== Periplasmic fraction proteome of late-stage Sporocytophaga myxococcoides cultures (1 to 260 of 781) ==

Sporocytophaga myxococcoides is a Gram-negative, cellulose-degrading soil bacterium of the Bacteroidetes. Late-stage cells grown on filter paper were treated with sucrose and EDTA and then osmotically shocked in cold magnesium sulfate, and the released material was taken as the periplasmic fraction.

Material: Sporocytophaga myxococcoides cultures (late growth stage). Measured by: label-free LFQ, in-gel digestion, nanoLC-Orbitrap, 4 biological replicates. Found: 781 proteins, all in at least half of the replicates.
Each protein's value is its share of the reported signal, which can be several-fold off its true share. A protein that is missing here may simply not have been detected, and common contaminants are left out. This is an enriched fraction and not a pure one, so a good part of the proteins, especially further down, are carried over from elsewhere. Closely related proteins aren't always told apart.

1. eno – Enolase | 2.4%
2. MYP_505 – OmpA-like domain-containing protein | 2.3%
3. MYP_3551 – Tail protein | 2%
4. mdh – Malate dehydrogenase | 1.9%
5. sucC – Succinate--CoA ligase [ADP-forming] subunit beta | 1.9%
6. MYP_3502 – Uncharacterized protein | 1.7%
7. MYP_4245 – beta-glucosidase | 1.7%
8. metK – S-adenosylmethionine synthase | 1.5%
9. clpP – ATP-dependent Clp protease proteolytic subunit | 1.4%
10. MYP_1661 – Peptide ABC transporter substrate-binding protein | 1.4%
11. groEL – Chaperonin GroEL | 1.3%
12. MYP_705 – Electron transfer flavoprotein alpha/beta-subunit N-terminal domain-containing protein | 1.3%
13. MYP_39 – Aminotransferase | 1.3%
14. MYP_938 – Gliding motility-like protein | 1.2%
15. MYP_805 – Citrate synthase | 1.2%
16. atpD – ATP synthase subunit beta | 1.1%
17. MYP_563 – Exoglucanase B | 1.1%
18. tuf – Elongation factor Tu | 1%
19. MYP_1448 – succinate dehydrogenase | 1%
20. MYP_1176 – argininosuccinate synthase | 0.97%
21. glyA – Serine hydroxymethyltransferase | 0.85%
22. rpoC – DNA-directed RNA polymerase subunit beta' | 0.84%
23. MYP_109 – Isocitrate dehydrogenase [NADP] | 0.81%
24. atpA – ATP synthase subunit alpha | 0.8%
25. pgk – Phosphoglycerate kinase | 0.8%
26. MYP_539 – Glutamine synthetase | 0.79%
27. MYP_4845 – Transcriptional regulator | 0.78%
28. MYP_4286 – Glyceraldehyde-3-phosphate dehydrogenase | 0.76%
29. rpoB – DNA-directed RNA polymerase subunit beta | 0.73%
30. MYP_1657 – Gliding motility-like protein | 0.69%
31. MYP_3810 – Pyruvate kinase | 0.66%
32. MYP_1970 – 3-hydroxyacyl-CoA dehydrogenase | 0.64%
33. MYP_4697 – Uncharacterized protein | 0.63%
34. MYP_1856 – Glutamate synthase [NADPH] large chain | 0.62%
35. MYP_3603 – Uncharacterized protein | 0.61%
36. MYP_232 – Thioredoxin peroxidase | 0.6%
37. MYP_1447 – Succinate dehydrogenase/fumarate reductase, Fe-S protein subunit | 0.6%
38. MYP_4241 – Uncharacterized protein | 0.59%
39. MYP_4242 – Uncharacterized protein | 0.57%
40. MYP_4752 – Molybdopterin oxidoreductase | 0.56%
41. sucD – Succinate--CoA ligase [ADP-forming] subunit alpha | 0.56%
42. dnaK – Chaperone protein DnaK | 0.55%
43. MYP_759 – Transketolase | 0.54%
44. tpiA – Triosephosphate isomerase | 0.53%
45. MYP_758 – Transketolase | 0.52%
46. MYP_4446 – Carbamoyl-phosphate synthase large chain | 0.5%
47. MYP_1887 – Superoxide dismutase | 0.48%
48. MYP_935 – Gliding motility-like protein | 0.48%
49. MYP_1972 – Acyl-CoA dehydrogenase | 0.47%
50. fusA – Elongation factor G | 0.47%
51. ilvC – Ketol-acid reductoisomerase (NADP(+)) | 0.43%
52. MYP_925 – DUF3575 domain-containing protein | 0.43%
53. MYP_2344 – Chromosome segregation ATPase | 0.43%
54. aspS – Aspartate--tRNA ligase | 0.43%
55. MYP_4362 – Membrane protein LemA | 0.42%
56. MYP_19 – branched-chain-amino-acid transaminase | 0.42%
57. MYP_147 – Nitrate ABC transporter | 0.41%
58. MYP_2133 – 30S ribosomal protein S1 | 0.41%
59. MYP_74 – Outer membrane protein beta-barrel domain-containing protein | 0.41%
60. MYP_4442 – Fructose-bisphosphate aldolase | 0.4%
61. MYP_1442 – chorismate mutase | 0.39%
62. MYP_4131 – Isocitrate dehydrogenase | 0.39%
63. MYP_953 – Outer membrane peptidoglycan-associated lipoprotein | 0.38%
64. MYP_3831 – Peptidyl-prolyl cis-trans isomerase | 0.37%
65. MYP_1364 – DUF4468 domain-containing protein | 0.37%
66. ahcY – Adenosylhomocysteinase | 0.36%
67. MYP_977 – Nucleotidyltransferase | 0.34%
68. rpoA – DNA-directed RNA polymerase subunit alpha | 0.34%
69. MYP_3075 – DUF2911 domain-containing protein | 0.33%
70. MYP_57 – ATP-dependent Clp protease, ATP-binding subunit | 0.33%
71. argC – N-acetyl-gamma-glutamyl-phosphate reductase | 0.32%
72. gpmI – 2,3-bisphosphoglycerate-independent phosphoglycerate mutase | 0.32%
73. MYP_4029 – Uncharacterized protein | 0.32%
74. MYP_413 – TonB-dependent receptor plug | 0.32%
75. MYP_327 – Endoglucanase | 0.32%
76. MYP_1192 – Cystathionine beta-synthase | 0.31%
77. MYP_63 – UDP-glucose 4-epimerase | 0.31%
78. MYP_1806 – Aldose 1-epimerase | 0.3%
79. MYP_2694 – Peptidase M3 | 0.3%
80. MYP_1245 – sulfate adenylyltransferase | 0.29%
81. fumC – Fumarate hydratase class II | 0.29%
82. MYP_2457 – Ragb/susd domain protein | 0.29%
83. MYP_4853 – Type IX secretion system protein PorV domain-containing protein | 0.29%
84. MYP_1971 – acetyl-CoA C-acyltransferase | 0.28%
85. pfkA – ATP-dependent 6-phosphofructokinase | 0.28%
86. pnp – Polyribonucleotide nucleotidyltransferase | 0.28%
87. MYP_552 – Glutamine synthetase | 0.27%
88. MYP_4763 – Aconitate hydratase A | 0.27%
89. leuB – 3-isopropylmalate dehydrogenase | 0.27%
90. pgi – Glucose-6-phosphate isomerase | 0.27%
91. metE – 5-methyltetrahydropteroyltriglutamate--homocysteine methyltransferase | 0.27%
92. MYP_1956 – Probable Peroxiredoxin | 0.26%
93. MYP_4037 – 2,3,4,5-tetrahydropyridine-2,6-dicarboxylate N-succinyltransferase | 0.26%
94. MYP_61 – Dihydrolipoyl dehydrogenase | 0.26%
95. MYP_4813 – dTDP-glucose 4,6-dehydratase | 0.26%
96. MYP_1642 – Outer membrane protein beta-barrel domain-containing protein | 0.25%
97. MYP_760 – Glycogen synthase, glycosyltransferase family 3 protein | 0.25%
98. purL – Phosphoribosylformylglycinamidine synthase | 0.25%
99. tal – Probable transaldolase | 0.25%
100. MYP_3406 – DUF4468 domain-containing protein | 0.24%
101. MYP_1170 – Acetylornithine deacetylase | 0.24%
102. MYP_1051 – Uncharacterized protein | 0.24%
103. MYP_962 – YicC family protein | 0.24%
104. MYP_4462 – ATPase BadF/BadG/BcrA/BcrD type domain-containing protein | 0.23%
105. ilvD – Dihydroxy-acid dehydratase | 0.23%
106. MYP_4440 – Outer membrane integrity protein | 0.23%
107. MYP_1857 – Glutamate synthase (NADH) small subunit | 0.23%
108. MYP_4816 – UDP-glucose 6-dehydrogenase | 0.23%
109. MYP_4968 – Endoglucanase | 0.23%
110. MYP_2045 – Dihydrolipoyl dehydrogenase | 0.23%
111. MYP_957 – Pseudouridine synthase | 0.23%
112. MYP_3893 – Uncharacterized protein | 0.22%
113. MYP_4758 – CRISPR associated protein Cas6 C-terminal domain-containing protein | 0.22%
114. MYP_937 – Gliding motility-like protein | 0.22%
115. metZ – O-succinylhomoserine sulfhydrylase | 0.22%
116. purH – Bifunctional purine biosynthesis protein PurH | 0.22%
117. MYP_4452 – Uncharacterized protein | 0.22%
118. MYP_2894 – DUF5777 domain-containing protein | 0.21%
119. MYP_4667 – Acetyltransferase component of pyruvate dehydrogenase complex | 0.21%
120. MYP_607 – Phosphate starvation protein PhoH | 0.2%
121. MYP_4035 – Flagellar motor protein MotA | 0.2%
122. MYP_538 – Secretion system C-terminal sorting domain-containing protein | 0.2%
123. MYP_148 – Alginate export domain-containing protein | 0.2%
124. MYP_1814 – Acetolactate synthase | 0.2%
125. hisG – ATP phosphoribosyltransferase | 0.2%
126. MYP_1257 – Delta-aminolevulinic acid dehydratase | 0.2%
127. asd – Aspartate-semialdehyde dehydrogenase | 0.18%
128. MYP_2256 – phosphoserine transaminase | 0.18%
129. MYP_2156 – cellulase | 0.18%, detected in 3 of 4
130. lysS – Lysine--tRNA ligase | 0.18%
131. MYP_4764 – Aconitate hydratase | 0.18%
132. MYP_4572 – Peptidyl-prolyl cis-trans isomerase | 0.18%
133. MYP_4815 – UDP-glucuronate decarboxylase | 0.18%
134. rnr – Ribonuclease R | 0.18%
135. MYP_4747 – Cytochrome c oxidase subunit 2 | 0.18%
136. asnS – Asparagine--tRNA ligase | 0.18%
137. argF' – N-succinylornithine carbamoyltransferase | 0.18%
138. MYP_897 – Uncharacterized protein | 0.18%
139. bipA – Large ribosomal subunit assembly factor BipA | 0.18%
140. MYP_4176 – Tetratricopeptide repeat protein | 0.18%
141. efp – Elongation factor P | 0.17%
142. MYP_704 – Electron transfer flavoprotein subunit beta | 0.17%
143. rpsB – Small ribosomal subunit protein uS2 | 0.17%
144. MYP_1181 – Threonine synthase | 0.16%
145. MYP_1809 – 2-isopropylmalate synthase | 0.16%
146. rpsC – Small ribosomal subunit protein uS3 | 0.16%
147. clpB – Chaperone protein ClpB | 0.16%
148. ddl – D-alanine--D-alanine ligase | 0.16%
149. MYP_3807 – 3-oxoacyl-[acyl-carrier-protein] synthase 2 | 0.16%
150. MYP_934 – Bacteroidetes-specific membrane protein | 0.16%
151. MYP_994 – Uncharacterized protein | 0.15%
152. MYP_1783 – Anthranilate synthase component 1 | 0.15%
153. tsf – Elongation factor Ts | 0.15%
154. MYP_3077 – LmbE family protein | 0.15%
155. aroA – 3-phosphoshikimate 1-carboxyvinyltransferase | 0.15%
156. MYP_2255 – D-3-phosphoglycerate dehydrogenase | 0.15%
157. MYP_2253 – Phosphoglucomutase | 0.15%
158. pyrE – Orotate phosphoribosyltransferase | 0.14%
159. secA – Protein translocase subunit SecA | 0.14%
160. MYP_2025 – AraC family transcriptional regulator | 0.14%
161. plsX – Phosphate acyltransferase | 0.14%
162. MYP_3701 – Sulfite reductase (NADPH) | 0.14%, detected in 3 of 4
163. gmd – GDP-mannose 4,6-dehydratase | 0.14%
164. MYP_4569 – ATPase AAA | 0.14%
165. MYP_1909 – beta-glucosidase | 0.14%, detected in 3 of 4
166. MYP_1760 – peptidylprolyl isomerase | 0.14%
167. aroC – Chorismate synthase | 0.14%
168. MYP_4828 – OmpH family outer membrane protein | 0.14%
169. MYP_4244 – Uncharacterized protein | 0.14%
170. MYP_4923 – Response regulator of the LytR/AlgR family | 0.14%
171. secD – Multifunctional fusion protein | 0.14%
172. dapB – 4-hydroxy-tetrahydrodipicolinate reductase | 0.14%
173. dapA – 4-hydroxy-tetrahydrodipicolinate synthase | 0.13%
174. MYP_4685 – 1,4-alpha-glucan branching enzyme | 0.13%
175. MYP_767 – Uncharacterized protein | 0.13%
176. MYP_3134 – YceI family protein | 0.13%
177. MYP_4444 – fructose-bisphosphate aldolase | 0.13%
178. guaA – GMP synthase [glutamine-hydrolyzing] | 0.13%
179. MYP_921 – Cation eflux system protein | 0.13%
180. MYP_4833 – DUF6089 domain-containing protein | 0.13%
181. MYP_4459 – Periplasmic chaperone PpiD | 0.13%
182. metG – Methionine--tRNA ligase | 0.13%
183. MYP_4674 – Uncharacterized protein | 0.13%
184. MYP_2725 – Tetracyclin repressor-like C-terminal domain-containing protein | 0.13%
185. MYP_2300 – ADP-glyceromanno-heptose 6-epimerase | 0.13%
186. MYP_1601 – Peptidase S8/S53 subtilisin kexin sedolisin | 0.12%
187. rny – Ribonuclease Y | 0.12%
188. rplD – Large ribosomal subunit protein uL4 | 0.12%
189. MYP_2043 – Dihydrolipoyllysine-residue succinyltransferase component of 2-oxoglutarate dehydrogenase complex | 0.12%
190. glyQS – Glycine--tRNA ligase | 0.12%
191. MYP_2893 – Lipid/polyisoprenoid-binding YceI-like domain-containing protein | 0.12%
192. MYP_4704 – Outer membrane protein beta-barrel domain-containing protein | 0.12%
193. ilvA – L-threonine dehydratase | 0.12%
194. MYP_1246 – Sulfate adenylyltransferase subunit 2 | 0.12%
195. MYP_2320 – Leucine-binding protein domain-containing protein | 0.12%
196. MYP_1375 – Hemin receptor | 0.11%
197. MYP_1836 – Acetylornithine deacetylase | 0.11%
198. MYP_4830 – Outer membrane protein assembly factor BamA | 0.11%
199. ileS – Isoleucine--tRNA ligase | 0.11%
200. MYP_1744 – Thioredoxin domain-containing protein | 0.11%
201. valS – Valine--tRNA ligase | 0.11%
202. MYP_3790 – UDP-N-acetylglucosamine acyltransferase | 0.11%
203. mreB – Cell shape-determining protein MreB | 0.11%
204. MYP_2212 – Beta sliding clamp | 0.11%
205. MYP_4542 – Glycosyltransferase | 0.11%
206. MYP_3517 – DUF4468 domain-containing protein | 0.11%
207. MYP_1570 – Mucoidy inhibitor MuiA family protein | 0.11%
208. MYP_331 – Glycosyl hydrolase | 0.11%
209. MYP_470 – Alpha-glucan phosphorylase | 0.11%
210. MYP_1179 – Bifunctional aspartokinase I/homoserine dehydrogenase I | 0.11%
211. MYP_922 – Cation eflux protein | 0.11%
212. MYP_3562 – Uncharacterized protein | 0.11%
213. MYP_2132 – OmpA-like domain-containing protein | 0.11%
214. MYP_3395 – Adenylosuccinate lyase | 0.11%
215. MYP_2342 – 3-deoxy-8-phosphooctulonate synthase | 0.1%
216. MYP_3725 – Cell envelope biogenesis protein OmpA | 0.1%
217. MYP_3800 – Dipeptidyl-peptidase | 0.1%
218. MYP_3723 – Ferritin | 0.1%
219. argH – Argininosuccinate lyase | 0.099%
220. rho – Transcription termination factor Rho | 0.098%
221. MYP_4326 – Phosphosulfolactate synthase | 0.097%
222. MYP_2246 – Tryptophan 2,3-dioxygenase | 0.097%
223. purA – Adenylosuccinate synthetase | 0.096%
224. MYP_4811 – Glucose-1-phosphate thymidylyltransferase | 0.095%
225. MYP_100 – Leucine-rich repeat-containing protein | 0.095%
226. rplY – Large ribosomal subunit protein bL25 | 0.093%
227. gatB – Aspartyl/glutamyl-tRNA(Asn/Gln) amidotransferase subunit B | 0.092%
228. MYP_969 – Malic enzyme | 0.091%
229. MYP_4929 – Deoxyhypusine synthase | 0.091%
230. folD – Bifunctional protein FolD | 0.091%
231. MYP_2705 – O-acetylhomoserine sulfhydrylase | 0.091%
232. MYP_2042 – oxoglutarate dehydrogenase (succinyl-transferring) | 0.091%
233. MYP_3127 – Type 2A encapsulin shell protein SrpI-like domain-containing protein | 0.091%
234. MYP_920 – Outer membrane efflux protein | 0.09%
235. MYP_31 – Uncharacterized protein | 0.088%
236. MYP_1193 – Pyruvate carboxylase | 0.088%
237. MYP_2145 – DUF1573 domain-containing protein | 0.087%
238. MYP_1671 – DUF4380 domain-containing protein | 0.086%
239. MYP_3903 – Decarboxylase | 0.084%
240. MYP_1299 – Peptidase S41 | 0.083%
241. MYP_924 – Alpha-2-macroglobulin domain-containing protein | 0.081%
242. nuoD – NADH-quinone oxidoreductase subunit D | 0.081%
243. thrS – Threonine--tRNA ligase | 0.08%
244. smc – Chromosome partition protein Smc | 0.08%
245. MYP_245 – OmpA-like domain-containing protein | 0.08%
246. MYP_4008 – Putative outer membrane protein | 0.08%
247. MYP_1331 – Large ribosomal subunit protein uL2 | 0.079%
248. MYP_1602 – beta-glucosidase | 0.079%
249. pyrB – Aspartate carbamoyltransferase | 0.078%
250. MYP_3489 – PorV/PorQ family protein | 0.077%
251. MYP_2602 – TonB-dependent receptor | 0.077%
252. gcvP – Glycine dehydrogenase (decarboxylating) | 0.077%
253. MYP_3540 – Phosphoenolpyruvate carboxylase | 0.077%
254. MYP_2666 – Glycoside hydrolase family 5 domain-containing protein | 0.077%
255. topA – DNA topoisomerase 1 | 0.077%
256. panC – Pantothenate synthetase | 0.077%
257. leuC – 3-isopropylmalate dehydratase large subunit | 0.076%
258. atpG – ATP synthase gamma chain | 0.076%
259. MYP_3999 – TonB-dependent receptor plug domain-containing protein | 0.075%
260. hppA – Putative K(+)-stimulated pyrophosphate-energized sodium pump | 0.075%

Cytoplasmic enzymes such as enolase, malate dehydrogenase and succinyl-CoA ligase rank at the top, showing that this osmotic-shock extract contains substantial cytoplasmic leakage. Carbohydrate-active enzymes including a beta-glucosidase (MYP_4245) and exoglucanase B (MYP_563), together with a peptide ABC transporter binding protein, are also prominent.